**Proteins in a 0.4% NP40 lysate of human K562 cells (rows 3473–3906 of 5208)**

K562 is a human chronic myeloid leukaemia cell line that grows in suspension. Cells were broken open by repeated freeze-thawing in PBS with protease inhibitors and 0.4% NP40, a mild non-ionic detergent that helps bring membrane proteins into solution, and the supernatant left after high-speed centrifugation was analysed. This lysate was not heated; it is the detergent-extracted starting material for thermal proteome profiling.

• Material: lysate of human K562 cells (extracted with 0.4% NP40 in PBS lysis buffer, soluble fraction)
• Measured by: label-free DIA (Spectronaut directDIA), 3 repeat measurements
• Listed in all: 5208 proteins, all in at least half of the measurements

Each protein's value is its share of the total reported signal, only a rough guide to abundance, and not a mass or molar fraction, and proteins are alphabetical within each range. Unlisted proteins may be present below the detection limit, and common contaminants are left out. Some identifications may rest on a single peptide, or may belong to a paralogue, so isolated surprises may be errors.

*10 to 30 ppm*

| Gene | Protein name |
| --- | --- |
| AAGAB | Alpha- and gamma-adaptin-binding protein p34 |
| AAR2 | Protein AAR2 homolog |
| ABCD3 | ATP-binding cassette sub-family D member 3 |
| ABHD11 | sn-1-specific diacylglycerol lipase ABHD11 |
| ABI1 | Abl interactor 1 |
| ABL1 | Tyrosine-protein kinase ABL1 |
| ABT1 | Activator of basal transcription 1 |
| ACOT8 | Acyl-coenzyme A thioesterase 8 |
| ACP2 | Lysosomal acid phosphatase |
| ACTMAP | Actin maturation protease |
| AGO3 | Protein argonaute-3 |
| AKT1 | RAC-alpha serine/threonine-protein kinase |
| AKT1S1 | Proline-rich AKT1 substrate 1 |
| ALG9 | Alpha-1,2-mannosyltransferase ALG9 |
| ANAPC2 | Anaphase-promoting complex subunit 2 |
| ANAPC5 | Anaphase-promoting complex subunit 5 |
| ANKRD13A | Ankyrin repeat domain-containing protein 13A |
| ANKRD54 | Ankyrin repeat domain-containing protein 54 |
| ANKS6 | Ankyrin repeat and SAM domain-containing protein 6 |
| ARFGAP3 | ADP-ribosylation factor GTPase-activating protein 3 |
| ARGLU1 | Arginine and glutamate-rich protein 1 |
| ARHGEF11 | Rho guanine nucleotide exchange factor 11 |
| ARHGEF12 | Rho guanine nucleotide exchange factor 12 |
| ARID2 | AT-rich interactive domain-containing protein 2 |
| ARMC8 | Armadillo repeat-containing protein 8 |
| ASDURF | ASNSD1 upstream open reading frame protein |
| ATAD1 | Outer mitochondrial transmembrane helix translocase |
| ATP2B4 | Plasma membrane calcium-transporting ATPase 4 |
| ATP6AP2 | Renin receptor |
| ATP7A | Copper-transporting ATPase 1 |
| ATXN2 | Ataxin-2 |
| ATXN3 | Ataxin-3 |
| AURKA | Aurora kinase A |
| B3GAT3 | Galactosylgalactosylxylosylprotein 3-beta-glucuronosyltransferase 3 |
| BAG5 | BAG family molecular chaperone regulator 5 |
| BCAP29 | B-cell receptor-associated protein 29 |
| BCLAF1 | Bcl-2-associated transcription factor 1 |
| BCR | Breakpoint cluster region protein |
| BCS1L | Mitochondrial chaperone BCS1 |
| BECN1 | Beclin-1 |
| BRAF | Serine/threonine-protein kinase B-raf |
| BRK1 | Protein BRICK1 |
| BST2 | Bone marrow stromal antigen 2 |
| BTAF1 | TATA-binding protein-associated factor 172 |
| C2orf49 | Ashwin |
| C4orf33 | UPF0462 protein C4orf33 |
| C6orf47 | Uncharacterized protein C6orf47 |
| C8orf82 | UPF0598 protein C8orf82 |
| CARD11 | Caspase recruitment domain-containing protein 11 |
| CBLL1 | E3 ubiquitin-protein ligase Hakai |
| CCDC134 | Coiled-coil domain-containing protein 134 |
| CCDC25 | Coiled-coil domain-containing protein 25 |
| CCDC88A | Girdin |
| CCDC90B | Coiled-coil domain-containing protein 90B, mitochondrial |
| CCDC91 | Coiled-coil domain-containing protein 91 |
| CCDC97 | Coiled-coil domain-containing protein 97 |
| CCNB2 | G2/mitotic-specific cyclin-B2 |
| CDC23 | Cell division cycle protein 23 homolog |
| CDC42EP1 | Cdc42 effector protein 1 |
| CEMIP2 | Cell surface hyaluronidase CEMIP2 |
| CEP44 | Centrosomal protein of 44 kDa |
| CHPT1 | Cholinephosphotransferase 1 |
| CNMD | Leukocyte cell-derived chemotaxin 1 |
| CNOT11 | CCR4-NOT transcription complex subunit 11 |
| CNOT7 | CCR4-NOT transcription complex subunit 7 |
| COG1 | Conserved oligomeric Golgi complex subunit 1 |
| COL23A1 | Collagen alpha-1(XXIII) chain |
| COLEC11 | Collectin-11 |
| COMMD1 | COMM domain-containing protein 1 |
| COMMD3 | COMM domain-containing protein 3 |
| COMMD6 | COMM domain-containing protein 6 |
| COQ3 | Ubiquinone biosynthesis O-methyltransferase, mitochondrial |
| COX15 | Heme A synthase COX15 |
| COX18 | Cytochrome c oxidase assembly protein COX18, mitochondrial |
| COX6C | Cytochrome c oxidase subunit 6C |
| CRADD | Death domain-containing protein CRADD |
| CRELD2 | Protein disulfide isomerase CRELD2 |
| CTDP1 | RNA polymerase II subunit A C-terminal domain phosphatase |
| CTNNA1 | Catenin alpha-1 |
| CTSL | Procathepsin L |
| CUX1 | Protein CASP |
| CWC22 | Pre-mRNA-splicing factor CWC22 homolog |
| CXorf38 | Uncharacterized protein CXorf38 |
| CXXC1 | CXXC-type zinc finger protein 1 |
| CYBA | Cytochrome b-245 light chain |
| CYP24A1 | 1,25-dihydroxyvitamin D(3) 24-hydroxylase, mitochondrial |
| DCTN6 | Dynactin subunit 6 |
| DDX10 | Probable ATP-dependent RNA helicase DDX10 |
| DDX52 | Probable ATP-dependent RNA helicase DDX52 |
| DDX55 | ATP-dependent RNA helicase DDX55 |
| DDX56 | Probable ATP-dependent RNA helicase DDX56 |
| DERL1 | Derlin-1 |
| DHRS11 | Dehydrogenase/reductase SDR family member 11 |
| DHRS7 | Dehydrogenase/reductase SDR family member 7 |
| DHX36 | ATP-dependent DNA/RNA helicase DHX36 |
| DHX57 | Putative ATP-dependent RNA helicase DHX57 |
| DNAAF10 | Dynein axonemal assembly factor 10 |
| DOCK8 | Dedicator of cytokinesis protein 8 |
| DPH2 | 2-(3-amino-3-carboxypropyl)histidine synthase subunit 2 |
| DTD1 | D-aminoacyl-tRNA deacylase 1 |
| ECHDC3 | Enoyl-CoA hydratase domain-containing protein 3, mitochondrial |
| EED | Polycomb protein EED |
| EEF1AKMT2 | EEF1A lysine methyltransferase 2 |
| EEF2K | Eukaryotic elongation factor 2 kinase |
| EEFSEC | Selenocysteine-specific elongation factor |
| EEIG2 | EEIG family member 2 |
| EHBP1L1 | EH domain-binding protein 1-like protein 1 |
| EIF4E2 | Eukaryotic translation initiation factor 4E type 2 |
| EIF4EBP2 | Eukaryotic translation initiation factor 4E-binding protein 2 |
| EIF5A2 | Eukaryotic translation initiation factor 5A-2 |
| EP300 | Histone acetyltransferase p300 |
| ERC1 | ELKS/Rab6-interacting/CAST family member 1 |
| ERCC2 | General transcription and DNA repair factor IIH helicase subunit XPD |
| ERCC6L | DNA excision repair protein ERCC-6-like |
| ERGIC3 | Endoplasmic reticulum-Golgi intermediate compartment protein 3 |
| EXOC6 | Exocyst complex component 6 |
| EXOC8 | Exocyst complex component 8 |
| FAM20B | Glycosaminoglycan xylosylkinase |
| FAM91A1 | Protein FAM91A1 |
| FBXO4 | F-box only protein 4 |
| FBXO6 | F-box only protein 6 |
| FKBP14 | Peptidyl-prolyl cis-trans isomerase FKBP14 |
| FKBP7 | Peptidyl-prolyl cis-trans isomerase FKBP7 |
| FMC1 | Protein FMC1 homolog |
| FNTB | Protein farnesyltransferase subunit beta |
| FUT8 | Alpha-(1,6)-fucosyltransferase |
| GALNT1 | Polypeptide N-acetylgalactosaminyltransferase 1 |
| GCLC | Glutamate--cysteine ligase catalytic subunit |
| GFM2 | Ribosome-releasing factor 2, mitochondrial |
| GGPS1 | Geranylgeranyl pyrophosphate synthase |
| GLG1 | Golgi apparatus protein 1 |
| GMNN | Geminin |
| GNAS | Guanine nucleotide-binding protein G(s) subunit alpha isoforms short |
| GOLGA4 | Golgin subfamily A member 4 |
| GOLT1B | Vesicle transport protein GOT1B |
| GOSR1 | Golgi SNAP receptor complex member 1 |
| GPAT4 | Glycerol-3-phosphate acyltransferase 4 |
| GPATCH8 | G patch domain-containing protein 8 |
| GRAMD4 | GRAM domain-containing protein 4 |
| GRB10 | Growth factor receptor-bound protein 10 |
| GRIPAP1 | GRIP1-associated protein 1 |
| GRPEL2 | GrpE protein homolog 2, mitochondrial |
| GTPBP3 | 5-taurinomethyluridine-[tRNA] synthase subunit GTPB3, mitochondrial |
| HEBP1 | Heme-binding protein 1 |
| HELZ | Probable helicase with zinc finger domain |
| HEMK2 | Methyltransferase HEMK2 |
| HERC1 | Probable E3 ubiquitin-protein ligase HERC1 |
| HIP1R | Huntingtin-interacting protein 1-related protein |
| HMCES | Abasic site processing protein HMCES |
| HMMR | Hyaluronan mediated motility receptor |
| HSF1 | Heat shock factor protein 1 |
| IER3IP1 | Immediate early response 3-interacting protein 1 |
| IK | Protein Red |
| IKBIP | Inhibitor of nuclear factor kappa-B kinase-interacting protein |
| ILRUN | Protein ILRUN |
| INPP5B | Type II inositol 1,4,5-trisphosphate 5-phosphatase |
| INTS1 | Integrator complex subunit 1 |
| INTS13 | Integrator complex subunit 13 |
| INTS3 | Integrator complex subunit 3 |
| INTS4 | Integrator complex subunit 4 |
| IRAK4 | Interleukin-1 receptor-associated kinase 4 |
| ISY1 | Pre-mRNA-splicing factor ISY1 homolog |
| JTB | Protein JTB |
| KDM3A | Lysine-specific demethylase 3A |
| KHDC4 | KH homology domain-containing protein 4 |
| KIAA1143 | Uncharacterized protein KIAA1143 |
| KIAA2013 | Uncharacterized protein KIAA2013 |
| KIF14 | Kinesin-like protein KIF14 |
| KIF1A | Kinesin-like protein KIF1A |
| KTI12 | Protein KTI12 homolog |
| L3HYPDH | Trans-3-hydroxy-L-proline dehydratase |
| LGALS3 | Galectin-3 |
| LIAS | Lipoyl synthase, mitochondrial |
| LIG3 | DNA ligase 3 |
| LMBRD2 | G-protein coupled receptor-associated protein LMBRD2 |
| LMNB1 | Lamin-B1 |
| MACC1 | Metastasis-associated in colon cancer protein 1 |
| MAGT1 | Dolichyl-diphosphooligosaccharide--protein glycosyltransferase subunit MAGT1 |
| MAN1B1 | Endoplasmic reticulum mannosyl-oligosaccharide 1,2-alpha-mannosidase |
| MAP1A | Microtubule-associated protein 1A |
| MAP2K4 | Dual specificity mitogen-activated protein kinase kinase 4 |
| MAP3K20 | Mitogen-activated protein kinase kinase kinase 20 |
| MAP4K4 | Mitogen-activated protein kinase kinase kinase kinase 4 |
| MAPKAPK2 | MAP kinase-activated protein kinase 2 |
| MARCHF5 | E3 ubiquitin-protein ligase MARCHF5 |
| MARK2 | Serine/threonine-protein kinase MARK2 |
| MBLAC2 | Acyl-coenzyme A thioesterase MBLAC2 |
| MCAT | Malonyl-CoA-acyl carrier protein transacylase, mitochondrial |
| MCRIP1 | Mapk-regulated corepressor-interacting protein 1 |
| MDC1 | Mediator of DNA damage checkpoint protein 1 |
| MED15 | Mediator of RNA polymerase II transcription subunit 15 |
| MED17 | Mediator of RNA polymerase II transcription subunit 17 |
| METTL2B | tRNA N(3)-cytidine methyltransferase METTL2B |
| MFSD10 | Major facilitator superfamily domain-containing protein 10 |
| MGST3 | Glutathione S-transferase 3, mitochondrial |
| MIF4GD | MIF4G domain-containing protein |
| MMGT1 | ER membrane protein complex subunit 5 |
| MOB2 | MOB kinase activator 2 |
| MOSPD2 | Motile sperm domain-containing protein 2 |
| MPG | DNA-3-methyladenine glycosylase |
| MRM1 | rRNA methyltransferase 1, mitochondrial |
| MROH2B | Maestro heat-like repeat-containing protein family member 2B |
| MRPL28 | Large ribosomal subunit protein bL28m |
| MRPL30 | Large ribosomal subunit protein uL30m |
| MRPL42 | Large ribosomal subunit protein mL42 |
| MRPL55 | Large ribosomal subunit protein mL55 |
| MRPL57 | Large ribosomal subunit protein mL63 |
| MRPS17 | Small ribosomal subunit protein uS17m |
| MRPS25 | Small ribosomal subunit protein mS25 |
| MT-ND2 | NADH-ubiquinone oxidoreductase chain 2 |
| MYD88 | Myeloid differentiation primary response protein MyD88 |
| MYO19 | Unconventional myosin-XIX |
| MYO1C | Unconventional myosin-Ic |
| NAA30 | N-alpha-acetyltransferase 30 |
| NADSYN1 | Glutamine-dependent NAD(+) synthetase |
| NAF1 | H/ACA ribonucleoprotein complex non-core subunit NAF1 |
| NAGA | Alpha-N-acetylgalactosaminidase |
| NCAPD3 | Condensin-2 complex subunit D3 |
| NCAPH2 | Condensin-2 complex subunit H2 |
| NCKIPSD | NCK-interacting protein with SH3 domain |
| NDE1 | Nuclear distribution protein nudE homolog 1 |
| NDOR1 | NADPH-dependent diflavin oxidoreductase 1 |
| NDUFC2 | NADH dehydrogenase [ubiquinone] 1 subunit C2 |
| NEMP1 | Nuclear envelope integral membrane protein 1 |
| NF1 | Neurofibromin |
| NFKBIE | NF-kappa-B inhibitor epsilon |
| NIF3L1 | NIF3-like protein 1 |
| NME6 | Nucleoside diphosphate kinase 6 |
| NME7 | Nucleoside diphosphate kinase homolog 7 |
| NOL7 | U3 small nucleolar RNA-associated protein NOL7 |
| NOP53 | Ribosome biogenesis protein NOP53 |
| NUCKS1 | Nuclear ubiquitous casein and cyclin-dependent kinase substrate 1 |
| NUP133 | Nuclear pore complex protein Nup133 |
| NUP153 | Nuclear pore complex protein Nup153 |
| NUSAP1 | Nucleolar and spindle-associated protein 1 |
| NXF1 | Nuclear RNA export factor 1 |
| ORC4 | Origin recognition complex subunit 4 |
| ORC5 | Origin recognition complex subunit 5 |
| OS9 | Protein OS-9 |
| OSBPL11 | Oxysterol-binding protein-related protein 11 |
| OXR1 | Oxidation resistance protein 1 |
| OXSM | 3-oxoacyl-[acyl-carrier-protein] synthase, mitochondrial |
| P4HA2 | Prolyl 4-hydroxylase subunit alpha-2 |
| PARVB | Beta-parvin |
| PAXBP1 | PAX3- and PAX7-binding protein 1 |
| PDK1 | [Pyruvate dehydrogenase (acetyl-transferring)] kinase isozyme 1, mitochondrial |
| PDPK1 | 3-phosphoinositide-dependent protein kinase 1 |
| PEX1 | Peroxisomal ATPase PEX1 |
| PEX5 | Peroxisomal targeting signal 1 receptor |
| PIK3CB | Phosphatidylinositol 4,5-bisphosphate 3-kinase catalytic subunit beta isoform |
| PIK3CD | Phosphatidylinositol 4,5-bisphosphate 3-kinase catalytic subunit delta isoform |
| PIK3R2 | Phosphatidylinositol 3-kinase regulatory subunit beta |
| PIP4P2 | Type 2 phosphatidylinositol 4,5-bisphosphate 4-phosphatase |
| PKLR | Pyruvate kinase PKLR |
| PLK1 | Serine/threonine-protein kinase PLK1 |
| PM20D2 | Xaa-Arg dipeptidase |
| POGLUT2 | Protein O-glucosyltransferase 2 |
| POLA1 | DNA polymerase alpha catalytic subunit |
| POLE | DNA polymerase epsilon catalytic subunit A |
| POLE4 | DNA polymerase epsilon subunit 4 |
| POLR2I | DNA-directed RNA polymerase II subunit RPB9 |
| POLR2M | DNA-directed RNA polymerase II subunit GRINL1A |
| POLR3G | DNA-directed RNA polymerase III subunit RPC7 |
| POLRMT | DNA-directed RNA polymerase, mitochondrial |
| POP7 | Ribonuclease P protein subunit p20 |
| PPIL3 | Peptidyl-prolyl cis-trans isomerase-like 3 |
| PPIP5K1 | Inositol hexakisphosphate and diphosphoinositol-pentakisphosphate kinase 1 |
| PPP1R2 | Protein phosphatase inhibitor 2 |
| PPP1R21 | Protein phosphatase 1 regulatory subunit 21 |
| PPP1R35 | Protein phosphatase 1 regulatory subunit 35 |
| PPP3R1 | Calcineurin subunit B type 1 |
| PPP4R3B | Serine/threonine-protein phosphatase 4 regulatory subunit 3B |
| PPP6R2 | Serine/threonine-protein phosphatase 6 regulatory subunit 2 |
| PPWD1 | Peptidylprolyl isomerase domain and WD repeat-containing protein 1 |
| PRC1 | Protein regulator of cytokinesis 1 |
| PREPL | Prolyl endopeptidase-like |
| PRIM1 | DNA primase small subunit |
| PRMT7 | Protein arginine N-methyltransferase 7 |
| PRORP | Mitochondrial ribonuclease P catalytic subunit |
| PRPF38A | Pre-mRNA-splicing factor 38A |
| PRPF39 | Pre-mRNA-processing factor 39 |
| PRTFDC1 | Phosphoribosyltransferase domain-containing protein 1 |
| PTK7 | Inactive tyrosine-protein kinase 7 |
| PTTG1/PTTG2 | Securin |
| PUM3 | Pumilio homolog 3 |
| PURB | Transcriptional regulator protein Pur-beta |
| PWP2 | Periodic tryptophan protein 2 homolog |
| QRICH1 | Transcriptional regulator QRICH1 |
| RAB32 | Ras-related protein Rab-32 |
| RAB4A | Ras-related protein Rab-4A |
| RABEP1 | Rab GTPase-binding effector protein 1 |
| RABGAP1 | Rab GTPase-activating protein 1 |
| RABGAP1L | Rab GTPase-activating protein 1-like |
| RABIF | Guanine nucleotide exchange factor MSS4 |
| RAD1 | Cell cycle checkpoint protein RAD1 |
| RAF1 | RAF proto-oncogene serine/threonine-protein kinase |
| RALY | RNA-binding protein Raly |
| RBBP6 | E3 ubiquitin-protein ligase RBBP6 |
| RBM22 | Pre-mRNA-splicing factor RBM22 |
| RBM3 | RNA-binding protein 3 |
| RBM7 | RNA-binding protein 7 |
| RCC1L | RCC1-like G exchanging factor-like protein |
| RCCD1 | RCC1 domain-containing protein 1 |
| REL | Proto-oncogene c-Rel |
| REPS1 | RalBP1-associated Eps domain-containing protein 1 |
| RFC1 | Replication factor C subunit 1 |
| RIGI | Antiviral innate immune response receptor RIG-I |
| RILPL1 | RILP-like protein 1 |
| RNASEL | 2-5A-dependent ribonuclease |
| RNF2 | E3 ubiquitin-protein ligase RING2 |
| RNF5 | E3 ubiquitin-protein ligase RNF5 |
| RPF2 | Ribosome production factor 2 homolog |
| RRAGA | Ras-related GTP-binding protein A |
| RRP8 | Ribosomal RNA-processing protein 8 |
| RSBN1L | Lysine-specific demethylase RSBN1L |
| RTN4IP1 | NAD(P)H oxidoreductase RTN4IP1, mitochondrial |
| S100P | Protein S100-P |
| SCAF11 | Protein SCAF11 |
| SCAF8 | SR-related and CTD-associated factor 8 |
| SCARB1 | Scavenger receptor class B member 1 |
| SCD | Stearoyl-CoA desaturase |
| SCO2 | Protein SCO2 homolog, mitochondrial |
| SDF4 | 45 kDa calcium-binding protein |
| SDHAF2 | Succinate dehydrogenase assembly factor 2, mitochondrial |
| SEC24D | Protein transport protein Sec24D |
| SELENOO | Protein adenylyltransferase SelO, mitochondrial |
| SFSWAP | Splicing factor, suppressor of white-apricot homolog |
| SGF29 | SAGA-associated factor 29 |
| SH3BGRL2 | SH3 domain-binding glutamic acid-rich-like protein 2 |
| SIRT2 | NAD-dependent protein deacetylase sirtuin-2 |
| SIRT5 | NAD-dependent protein deacylase sirtuin-5, mitochondrial |
| SKA1 | SKA complex subunit 1 |
| SLC1A4 | Neutral amino acid transporter A |
| SLC25A17 | Peroxisomal membrane protein PMP34 |
| SLC25A25 | Mitochondrial adenyl nucleotide antiporter SLC25A25 |
| SLC25A46 | Mitochondrial outer membrane protein SLC25A46 |
| SLC30A1 | Proton-coupled zinc antiporter SLC30A1 |
| SLC33A1 | Acetyl-coenzyme A transporter 1 |
| SLC39A11 | Zinc transporter ZIP11 |
| SLC39A14 | Metal cation symporter ZIP14 |
| SLC5A6 | Sodium-dependent multivitamin transporter |
| SLC7A6OS | Probable RNA polymerase II nuclear localization protein SLC7A6OS |
| SMARCA2 | SWI/SNF-related matrix-associated actin-dependent regulator of chromatin subfamily A member 2 |
| SMG1 | Serine/threonine-protein kinase SMG1 |
| SMN1 | Survival motor neuron protein |
| SNTB2 | Beta-2-syntrophin |
| SNX30 | Sorting nexin-30 |
| SNX4 | Sorting nexin-4 |
| SP100 | Nuclear autoantigen Sp-100 |
| SPART | Spartin |
| SPOUT1 | 28S rRNA (uridine-N(3))-methyltransferase |
| SQLE | Squalene monooxygenase |
| SS18 | Protein SSXT |
| STAG2 | Cohesin subunit SA-2 |
| STAM2 | Signal transducing adapter molecule 2 |
| STK3 | Serine/threonine-protein kinase 3 |
| STK4 | Serine/threonine-protein kinase 4 |
| STRIP1 | Striatin-interacting protein 1 |
| STRN3 | Striatin-3 |
| STRN4 | Striatin-4 |
| STX17 | Syntaxin-17 |
| STX4 | Syntaxin-4 |
| SUGP1 | SURP and G-patch domain-containing protein 1 |
| SURF1 | Surfeit locus protein 1 |
| SYNRG | Synergin gamma |
| TAB1 | TGF-beta-activated kinase 1 and MAP3K7-binding protein 1 |
| TAF10 | Transcription initiation factor TFIID subunit 10 |
| TAF6 | Transcription initiation factor TFIID subunit 6 |
| TBC1D10B | TBC1 domain family member 10B |
| TBC1D23 | TBC1 domain family member 23 |
| TBKBP1 | TANK-binding kinase 1-binding protein 1 |
| TBPL1 | TATA box-binding protein-like 1 |
| THAP11 | THAP domain-containing protein 11 |
| THEM4 | Acyl-coenzyme A thioesterase THEM4 |
| TIA1 | Cytotoxic granule associated RNA binding protein TIA1 |
| TIMM10B | Mitochondrial import inner membrane translocase subunit Tim10 B |
| TIMMDC1 | Complex I assembly factor TIMMDC1, mitochondrial |
| TLCD4 | TLC domain-containing protein 4 |
| TMEM161A | Transmembrane protein 161A |
| TMEM70 | Transmembrane protein 70, mitochondrial |
| TNIK | TRAF2 and NCK-interacting protein kinase |
| TPD52L1 | Tumor protein D53 |
| TRAPPC11 | Trafficking protein particle complex subunit 11 |
| TRAPPC12 | Trafficking protein particle complex subunit 12 |
| TRAPPC13 | Trafficking protein particle complex subunit 13 |
| TRIAP1 | TP53-regulated inhibitor of apoptosis 1 |
| TRIM65 | E3 ubiquitin-protein ligase TRIM65 |
| TRUB1 | Pseudouridylate synthase TRUB1 |
| TSC22D2 | TSC22 domain family protein 2 |
| TSEN34 | tRNA-splicing endonuclease subunit Sen34 |
| TTC38 | Tetratricopeptide repeat protein 38 |
| TTK | Dual specificity protein kinase TTK |
| TUBGCP3 | Gamma-tubulin complex component 3 |
| TWSG1 | Twisted gastrulation protein homolog 1 |
| TYW1 | S-adenosyl-L-methionine-dependent tRNA 4-demethylwyosine synthase TYW1 |
| UBA52 | Ubiquitin-ribosomal protein eL40 fusion protein |
| UBE2F | NEDD8-conjugating enzyme UBE2F |
| UBE2J1 | Ubiquitin-conjugating enzyme E2 J1 |
| UBL5 | Ubiquitin-like protein 5 |
| UBR2 | E3 ubiquitin-protein ligase UBR2 |
| UBR3 | E3 ubiquitin-protein ligase UBR3 |
| UNC119B | Protein unc-119 homolog B |
| UQCC4 | Ubiquinol-cytochrome c reductase complex assembly factor 4 |
| UQCC6 | Ubiquinol-cytochrome c reductase complex assembly factor 6 |
| URI1 | Unconventional prefoldin RPB5 interactor 1 |
| USP25 | Ubiquitin carboxyl-terminal hydrolase 25 |
| USP28 | Ubiquitin carboxyl-terminal hydrolase 28 |
| USP4 | Ubiquitin carboxyl-terminal hydrolase 4 |
| VMA22 | Vacuolar ATPase assembly protein VMA22 |
| VPS13C | Intermembrane lipid transfer protein VPS13C |
| VPS26C | Vacuolar protein sorting-associated protein 26C |
| VPS52 | Vacuolar protein sorting-associated protein 52 homolog |
| VTI1B | Vesicle transport through interaction with t-SNAREs homolog 1B |
| WAPL | Wings apart-like protein homolog |
| WASH6P | WAS protein family homolog 6 |
| WASHC2A/WASHC2C | WASH complex subunit 2A |
| WDR24 | GATOR2 complex protein WDR24 |
| WDR48 | WD repeat-containing protein 48 |
| WDR55 | WD repeat-containing protein 55 |
| WDR62 | WD repeat-containing protein 62 |
| WIPF1 | WAS/WASL-interacting protein family member 1 |
| WRAP73 | WD repeat-containing protein WRAP73 |
| XPNPEP3 | Xaa-Pro aminopeptidase 3 |
| XRN1 | 5'-3' exoribonuclease 1 |
| ZC3H11A | Zinc finger CCCH domain-containing protein 11A |
| ZCCHC3 | Zinc finger CCHC domain-containing protein 3 |
| ZFAND1 | AN1-type zinc finger protein 1 |
| ZFPL1 | Zinc finger protein-like 1 |
| ZFYVE16 | Zinc finger FYVE domain-containing protein 16 |
| ZNF318 | Zinc finger protein 318 |
| ZNF346 | Zinc finger protein 346 |
| ZNF595 | Zinc finger protein 595 |
| ZNF609 | Zinc finger protein 609 |
| ZWILCH | Protein zwilch homolog |